ATL3 (Atlastin-3), Homo sapiens (entries 1 to 274 of 1096)

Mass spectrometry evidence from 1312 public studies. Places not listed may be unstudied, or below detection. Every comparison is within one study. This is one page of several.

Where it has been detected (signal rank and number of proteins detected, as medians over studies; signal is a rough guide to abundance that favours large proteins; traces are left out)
alveolar type 2 epithelial cells: no. 98 of 2600 (1 study)
HFF-1 cells (Homo sapiens with Human betaherpesvirus 5): no. 200 of 5100 (1 study)
meibomian gland carcinoma cells: no. 180 of 3800 (1 study)
hTERT-BJ-5ta fibroblasts: no. 140 of 2300 (1 study)
organotypic epidermis: no. 250 of 6700 (1 study)
valve interstitial cells: no. 280 of 7600 (1 study)
hepatic stellate cells: no. 260 of 6400 (1 study)
BJ fibroblasts: no. 160 of 2500 (1 study)
bone marrow stromal stem cells: no. 200 of 3700 (1 study)
HFF cells infected with parasites (Toxoplasma gondii with Homo sapiens): no. 220 of 4000 (1 study)
HFFF-TERT fibroblasts (Homo sapiens with Human betaherpesvirus 5): no. 300 of 7000 (2 studies, 270 to 340)
Tig120 fibroblasts: no. 220 of 3500 (1 study)
LS1034 cells: no. 330 of 7900 (1 study)
OMM2.3 cells: no. 220 of 3300 (1 study)
HBLAK cells: no. 190 of 2400 (1 study)
cholangiocytes: no. 340 of 7500 (1 study)
skin-derived mast cells: no. 260 of 4100 (1 study)
ML-2 cells: no. 310 of 5800 (1 study)
bile duct: no. 290 of 4600 (1 study)
pancreatic stellate cells: no. 280 of 4200 (1 study)
VM-Cub-1 cells: no. 210 of 2400 (1 study)
OVCAR-8 cells: no. 340 of 6000 (3 studies, 240 to 650)
Huh7 cells (Homo sapiens with Dengue virus): no. 190 of 1800 (1 study)
N/TERT-1 keratinocytes: no. 370 of 6900 (1 study)
hTERT RPE-1 cells: no. 380 of 7100 (3 studies, 340 to 410)
proximal tubular epithelial cells: no. 370 of 6400 (1 study)
HSMM-C3 cells: no. 300 of 4100 (1 study)
Huh7 cells (Homo sapiens with Poliovirus): no. 200 of 1800 (1 study)
SGBS preadipocytes: no. 240 of 2600 (1 study)
A549 cells (Homo sapiens with Human adenovirus C serotype 5): no. 360 of 5600 (1 study)
HFFF2 cells (Homo sapiens with Human betaherpesvirus 5): no. 400 of 6800 (1 study)
liver sinusoidal endothelial cells: no. 410 of 6800 (1 study)
bone marrow mesenchymal stromal cells: no. 350 of 4800 (2 studies, 320 to 370)
GAMG cells: no. 420 of 7000 (2 studies, 240 to 600)
BT-20 cells: no. 390 of 6000 (2 studies, 310 to 470)
bronchial epithelial cells (Homo sapiens with Severe acute respiratory syndrome-related coronavirus): no. 370 of 5400 (1 study)
endothelial cells: no. 330 of 4300 (1 study)
skin mast cells: no. 270 of 2900 (1 study)
cancer-associated fibroblasts: no. 410 of 6700 (2 studies, 210 to 620)
acute myeloid leukemia cells: no. 330 of 4300 (1 study)
SKOV3-IP1 cells: no. 410 of 6300 (1 study)
mitral valve: no. 280 of 3000 (1 study)
bronchial epithelial cells (Homo sapiens with Severe acute respiratory syndrome coronavirus 2): no. 380 of 5400 (1 study)
HCC827 cells: no. 350 of 4500 (2 studies, 240 to 460)
KGN cells: no. 330 of 4100 (3 studies, 330 to 350)
astrocytes (Homo sapiens with Human immunodeficiency virus 1 with Severe acute respiratory syndrome coronavirus 2): no. 390 of 5600 (1 study)
myospheres: no. 260 of 2500 (1 study)
HLE-B3 cells: no. 360 of 4600 (1 study)
astrocytes (Homo sapiens with Severe acute respiratory syndrome coronavirus 2): no. 400 of 5600 (1 study)
HFFF2 cells: no. 440 of 6700 (1 study)
Huh7 cells (Homo sapiens with SARS coronavirus): no. 440 of 6500 (1 study)
BT40 cells: no. 380 of 4600 (1 study)
SCaBER cells: no. 420 of 5400 (1 study)
Calu-3 cells (Homo sapiens with Severe acute respiratory syndrome coronavirus 2): no. 490 of 7400 (4 studies, 420 to 1400)
HFFF-TERT fibroblasts (Homo sapiens with Vaccinia virus): no. 480 of 6900 (2 studies, 460 to 510)
pleura: no. 430 of 5500 (1 study)
placenta barrier model: no. 490 of 7000 (1 study)
adrenal medulla: no. 290 of 2400 (1 study)
bladder cancer cell lines: no. 410 of 4900 (1 study)
pericytes: no. 480 of 6500 (1 study)
monocyte-derived mature dendritic cells (Homo sapiens with Human alphaherpesvirus 2): no. 370 of 3900 (1 study)
HMC3 cells: no. 540 of 8100 (2 studies, 440 to 640)
fibroblasts: no. 460 of 5700 (6 studies, 140 to 590)
HFFF-TERT fibroblasts: no. 500 of 6900 (2 studies, 480 to 530)
infrarenal aorta: no. 300 of 2300 (1 study)
cultured breast cell line: no. 510 of 6900 (1 study)
peripheral blood AML blasts: no. 460 of 5500 (1 study)
articular chondrocytes: no. 390 of 4000 (2 studies, 210 to 570)
testis: no. 460 of 5700 (1 study)
mesenchymal stem cells: no. 430 of 4800 (4 studies, 250 to 660)
adipose tissue mast cells: no. 340 of 3000 (1 study)
ERα-CALUX cells: no. 430 of 4700 (1 study)
Huh7 cells (Homo sapiens with Zika virus): no. 270 of 1800 (1 study)
thoracic aorta: no. 520 of 6800 (1 study)
SK-MEL-239 cells: no. 430 of 4700 (1 study)
NCI-H1568 cells: no. 530 of 7200 (1 study)
WI-38 cells: no. 320 of 2500 (1 study)
brown adipocytes: no. 350 of 3100 (1 study)
synovial membrane: no. 530 of 7000 (1 study)
BLM cells: no. 560 of 7700 (1 study)
urinary bladder: no. 430 of 4600 (1 study)
peripheral blood leukemia cells: no. 480 of 5600 (3 studies, 440 to 570)
MRC-5 cells (Homo sapiens with Simian adenovirus Y25 with Severe acute respiratory syndrome coronavirus 2): no. 500 of 5900 (1 study)
HGEK-16 gingival keratinocytes (Homo sapiens with Aggregatibacter aphrophilus with Aggregatibacter actinomycetemcomitans): no. 370 of 3300 (1 study)
HFF-1 cells (Homo sapiens with Monkeypox virus): no. 360 of 3000 (1 study)
cultured cancer cells: no. 600 of 8300 (1 study)
iris: no. 340 of 2800 (1 study)
HCCLM3 cells: no. 500 of 5800 (1 study)
skeletal muscle myotubes: no. 380 of 3400 (2 studies, 270 to 500)
mature monocyte-derived dendritic cells (Homo sapiens with human herpesvirus 2): no. 410 of 3800 (1 study)
A1847 cells: no. 440 of 4400 (1 study)
fibroblasts (Homo sapiens with Murine respirovirus): no. 570 of 7300 (1 study)
MDA-MB-231-LM2 cells: no. 500 of 5600 (1 study)
foreskin fibroblasts: no. 370 of 3000 (3 studies, 360 to 400)
metastatic pancreatic ductal adenocarcinoma tumor: no. 560 of 7000 (1 study)
visceral adipose tissue: no. 320 of 2300 (3 studies, 240 to 810)
fibroblasts (Homo sapiens with Human betaherpesvirus 5): no. 560 of 6900 (1 study)
osteoblasts: no. 570 of 7100 (1 study)
olfactory neuroepithelial cells: no. 370 of 2900 (1 study)
mature monocyte-derived dendritic cells: no. 420 of 3800 (1 study)
monocyte-derived mature dendritic cells: no. 430 of 3900 (1 study)
SU.86.86 cells: no. 610 of 7900 (1 study)
gastric cancer cell lines: no. 610 of 7500 (1 study)
A549-hACE2 cells (Homo sapiens with Severe acute respiratory syndrome coronavirus 2): no. 580 of 6700 (1 study)
KG-1a cells: no. 550 of 6000 (1 study)
limbal epithelial stem cells: no. 460 of 4100 (1 study)
DU145 cells: no. 560 of 6200 (2 studies)
U-87 MG cells: no. 520 of 5200 (4 studies, 400 to 1100)
A673 cells: no. 550 of 5900 (2 studies, 420 to 680)
dermal fibroblasts: no. 530 of 5300 (10 studies, middle half 340 to 710)
HGEK-16 gingival keratinocytes (Homo sapiens with Aggregatibacter actinomycetemcomitans): no. 420 of 3300 (1 study)
WM239A cells: no. 610 of 7200 (1 study)
carotid atherosclerotic plaque: no. 400 of 3000 (2 studies, 220 to 570)
skin fibroblasts: no. 450 of 3900 (10 studies, middle half 410 to 620)
A549-hACE2 cells: no. 600 of 6700 (1 study)
Huh7 cells (Homo sapiens with MERS coronavirus): no. 610 of 6900 (1 study)
Panc 10.05 cells: no. 540 of 5500 (1 study)
kidney tubular epithelial cells: no. 710 of 9200 (1 study)
bronchial epithelial cells: no. 500 of 4600 (2 studies, 380 to 620)
HGEK-16 gingival keratinocytes (Homo sapiens with Aggregatibacter aphrophilus): no. 430 of 3300 (1 study)
Huh7 cells: no. 630 of 7000 (12 studies, middle half 280 to 800)
cytotrophoblast progenitor cells: no. 410 of 2900 (1 study)
HFF-1 cells: no. 520 of 4700 (4 studies, 260 to 820)
dermal lymphatic endothelial cells: no. 520 of 4600 (1 study)
SW1710 cells: no. 380 of 2500 (1 study)
MCF7 and T47D cells: no. 660 of 7400 (1 study)
craniopharyngioma: no. 460 of 3600 (1 study)
THP-1 cells (Homo sapiens with Semliki Forest virus): no. 550 of 4900 (1 study)
DKFZ-BT40 cells: no. 580 of 5600 (1 study)
HFFF-TERT fibroblasts (Homo sapiens with human cytomegalovirus): no. 590 of 5800 (1 study)
2-cell embryo: no. 610 of 6100 (1 study)
coronary artery smooth muscle cells: no. 470 of 3600 (2 studies, 440 to 500)
SaOS-2 cells: no. 660 of 7000 (1 study)
CuFi-5 cells: no. 480 of 3700 (1 study)
amnion: no. 370 of 2100 (1 study)
iPSC-derived endothelial cells: no. 660 of 6700 (1 study)
monocytes (Homo sapiens with Zika virus): no. 430 of 2800 (1 study)
HGEK-16 gingival keratinocytes: no. 450 of 3100 (1 study)
adipocytes: no. 490 of 3700 (2 studies, 480 to 510)
BxPC-3 cells: no. 470 of 3300 (3 studies, 460 to 870)
glioblastoma stem cells: no. 440 of 2900 (2 studies, 260 to 630)
pericytes (Homo sapiens with Human immunodeficiency virus 1 with Severe acute respiratory syndrome coronavirus 2): no. 660 of 6500 (1 study)
cultured adipocytes: no. 630 of 6000 (1 study)
JSQ-3 cells: no. 470 of 3300 (1 study)
umbilical artery: no. 180 of 500 (1 study)
PC-3 cells: no. 660 of 6400 (9 studies, middle half 560 to 780)
PEO1 cells: no. 650 of 6300 (1 study)
retinal pigment epithelium: no. 700 of 7100 (1 study)
THP-1 macrophages (Homo sapiens with Vaccinia virus): no. 700 of 7200 (1 study)
monocyte-derived mature dendritic cells (Homo sapiens with Human alphaherpesvirus 1): no. 520 of 3900 (1 study)
sonicate fluid: no. 440 of 2700 (1 study)
femoral artery: no. 500 of 3600 (1 study)
podocytes: no. 430 of 2700 (2 studies, 380 to 480)
iPSC-derived astrocytes (Homo sapiens with JC polyomavirus): no. 730 of 7600 (1 study)
Ishikawa cells: no. 620 of 5400 (2 studies, 160 to 1100)
fibroblastic foci: no. 440 of 2700 (1 study)
RT-112 cells: no. 430 of 2600 (1 study)
MDA-MB-415 cells: no. 540 of 4000 (1 study)
DKFZ-BT66 cells: no. 640 of 5700 (1 study)
UM-UC-3 cells: no. 550 of 4100 (2 studies, 510 to 580)
MEL202 R625G-DEG cells: no. 760 of 7900 (1 study)
muscle-tendon tissue: no. 470 of 3000 (1 study)
colon submucosa/wall: no. 470 of 3000 (1 study)
granulosa cells: no. 550 of 4000 (4 studies, 370 to 1100)
U1 cells (Homo sapiens with Human immunodeficiency virus 1): no. 700 of 6400 (1 study)
T47D cells: no. 570 of 4300 (8 studies, middle half 480 to 700)
MRC-5 cells: no. 520 of 3500 (3 studies, 400 to 530)
LM2 cells: no. 750 of 7400 (1 study)
1BR3-hTERT cells: no. 750 of 7400 (1 study)
Mono-Mac-6 cells: no. 680 of 6000 (1 study)
low-grade serous ovarian cancer cells: no. 510 of 3400 (1 study)
LS180 cells: no. 920 of 11000 (1 study)
HUVEC: no. 690 of 6000 (7 studies, 180 to 1200)
SQ20B cells: no. 500 of 3200 (1 study)
HCC1937 cells: no. 570 of 4100 (1 study)
LGG275 astrocytoma cells: no. 650 of 5300 (1 study)
RCC4 cells: no. 710 of 6300 (1 study)
OCI-AML5 cells: no. 690 of 5900 (1 study)
pancreatic cancer cell lines: no. 530 of 3500 (1 study)
pericytes (Homo sapiens with Severe acute respiratory syndrome coronavirus 2): no. 730 of 6500 (1 study)
TEX cells: no. 740 of 6800 (1 study)
SNU-387 cells: no. 720 of 6300 (2 studies, 260 to 1200)
ovarian clear cell carcinoma cells: no. 720 of 6100 (1 study)
cardiac fibroblasts: no. 520 of 3200 (2 studies, 430 to 610)
mature monocyte-derived dendritic cells (Homo sapiens with human herpesvirus 1): no. 570 of 3800 (1 study)
3D bone model: no. 540 of 3300 (1 study)
oocytes: no. 410 of 1900 (1 study)
SK-OV-3 cells: no. 620 of 4400 (4 studies, 390 to 1100)
NCI-H1975 cells: no. 690 of 5500 (2 studies, 680 to 710)
occipital artery: no. 610 of 4200 (1 study)
temporal artery: no. 610 of 4200 (1 study)
MM6 cells: no. 720 of 5900 (1 study)
liver spheroids: no. 570 of 3700 (2 studies, 440 to 710)
pancreatic tumor: no. 680 of 5100 (4 studies, 340 to 950)
SNU-C5 cells (Homo sapiens with Escherichia coli): no. 910 of 9100 (1 study)
cardiac endothelial cells: no. 880 of 8400 (1 study)
dermal microvascular endothelial cells: no. 790 of 6700 (2 studies, 300 to 1300)
Calu-3 cells: no. 830 of 7400 (2 studies, 300 to 1400)
MDA-MB-231 cells: no. 640 of 4300 (38 studies, middle half 450 to 970)
SiHa cells (Homo sapiens with Human papillomavirus type 16): no. 610 of 3900 (1 study)
subcutaneous adipose tissue: no. 540 of 3100 (4 studies, 270 to 1200)
fibroblasts (Homo sapiens with human cytomegalovirus): no. 790 of 6600 (1 study)
OV231 cells: no. 830 of 7200 (1 study)
CD34+ bone marrow cells: no. 630 of 4100 (1 study)
HFE145 cells: no. 480 of 2400 (1 study)
RH36 cells: no. 650 of 4300 (1 study)
PLB-985 cells: no. 760 of 5900 (1 study)
patient-derived tumoroids: no. 810 of 6600 (1 study)
OMM2.5 cells: no. 580 of 3400 (1 study)
HMy2.C1R cells: no. 880 of 7700 (1 study)
blood platelets: no. 510 of 2600 (4 studies, 380 to 1100)
hCMEC/D3 cells: no. 740 of 5500 (2 studies, 610 to 880)
SNU-C5 cells: no. 900 of 8000 (1 study)
kidney endothelial cells: no. 930 of 8500 (1 study)
TT cells: no. 910 of 8100 (1 study)
blood outgrowth endothelial cells: no. 920 of 8300 (1 study)
SNU-423 cells: no. 820 of 6600 (1 study)
T-ALL cells: no. 700 of 4800 (2 studies, 500 to 900)
A549 cells (Homo sapiens with Influenza A virus): no. 850 of 7100 (4 studies, 500 to 1300)
gingival fibroblasts (Homo sapiens with Human alphaherpesvirus 1): no. 730 of 5200 (1 study)
macrophages: no. 630 of 3900 (1 study)
Panc-1 cells: no. 780 of 5900 (7 studies, 180 to 1600)
tumor pericytes: no. 760 of 5600 (1 study)
myoblasts (Homo sapiens with Zika virus): no. 590 of 3300 (1 study)
SK-MEL-147 cells: no. 920 of 8000 (1 study)
amniotic fluid cells: no. 540 of 2700 (1 study)
glioma stem cells: no. 880 of 7000 (3 studies, 490 to 1100)
OECM-1 cells: no. 860 of 6700 (1 study)
germinal vesicle oocytes: no. 810 of 6000 (1 study)
monocyte-derived macrophages: no. 650 of 3900 (10 studies, middle half 490 to 1100)
HaCaT cells (Homo sapiens with Human alphaherpesvirus 1): no. 800 of 5800 (1 study)
liver endothelial cells: no. 970 of 8400 (1 study)
NALM-6 cells: no. 950 of 8100 (1 study)
HPNE cells: no. 740 of 4900 (1 study)
paraganglioma: no. 620 of 3500 (1 study)
PL-21 cells: no. 810 of 5700 (1 study)
Huh-7 Lunet cells: no. 550 of 2700 (1 study)
OE33 cells: no. 720 of 4600 (2 studies, 630 to 810)
SUM159PT cells: no. 790 of 5500 (5 studies, 590 to 1400)
aortic endothelial cells: no. 840 of 6100 (2 studies, 510 to 1200)
LN-229 cells: no. 480 of 2000 (2 studies, 440 to 510)
KYSE-270 cells: no. 970 of 8300 (1 study)
HMEC-1 cells: no. 620 of 3300 (1 study)
Kasumi-1 cells: no. 780 of 5200 (2 studies, 750 to 800)
epithelial cells: no. 570 of 2900 (1 study)
D283 Med cells: no. 1100 of 9600 (1 study)
NCI-H838 cells: no. 600 of 3100 (1 study)
H4 cells: no. 770 of 5100 (1 study)
ARPE-19 cells: no. 880 of 6600 (2 studies, 320 to 1400)
ovarian tumor: no. 930 of 7300 (3 studies, 830 to 1100)
QH cells: no. 650 of 3500 (1 study)
internal thoracic artery endothelial cells: no. 600 of 3000 (1 study)
MDA-MB-468 cells: no. 820 of 5600 (5 studies, 550 to 980)
OVCAR-3 cells: no. 940 of 7300 (3 studies, 510 to 1300)
EBC-1 cells: no. 780 of 5000 (2 studies, 500 to 1100)
NCI-H929 cells: no. 1000 of 8500 (1 study)
lung endothelial cells: no. 1000 of 8500 (1 study)
NCH82 cells: no. 560 of 2600 (1 study)
blood: no. 640 of 3400 (1 study)
vertebra bone marrow: no. 810 of 5400 (1 study)
carotid artery: no. 510 of 2200 (1 study)
ME-1 cells: no. 840 of 5800 (1 study)
H441 cells: no. 970 of 7600 (3 studies, 260 to 1100)
SIG-M5 cells: no. 850 of 5800 (1 study)
synovial fibroblasts: no. 720 of 4100 (2 studies, 220 to 1200)
lung tumor: no. 780 of 4700 (5 studies, 460 to 940)
aortic valve: no. 700 of 3800 (1 study)
lentoid bodies: no. 1100 of 8700 (1 study)
LX-2 cells: no. 970 of 7300 (2 studies, 770 to 1200)
RS4;11 cells: no. 870 of 5800 (1 study)
mesangial cells: no. 940 of 6800 (1 study)
skin organoid epidermis: no. 960 of 7100 (1 study)
NUGC-4 cells: no. 550 of 2300 (1 study)
head and neck squamous cell carcinoma tumor: no. 1100 of 9200 (1 study)